HPCAL1 Hippocalcin-like protein 1 in Bos taurus

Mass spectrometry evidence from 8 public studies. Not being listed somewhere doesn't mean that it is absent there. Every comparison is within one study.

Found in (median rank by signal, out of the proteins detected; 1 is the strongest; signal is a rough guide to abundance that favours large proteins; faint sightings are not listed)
* testis  #860 of 4400 (1 study)
* cerebral cortex  #520 of 1200 (1 study)
* submandibular gland  #890 of 3100 (1 study)
* granulosa cells  #1300 of 4100 (1 study)
* arcuate nucleus  #1500 of 4300 (1 study)
* kidney  #1900 of 5200 (1 study)
* soft palate epithelial cells (Bos taurus with Foot-and-mouth disease virus)  #1600 of 2400 (1 study)

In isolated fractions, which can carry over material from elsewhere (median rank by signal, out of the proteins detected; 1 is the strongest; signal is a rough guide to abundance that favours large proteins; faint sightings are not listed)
* rod outer segments, membranes  #320 of 2900 (1 study)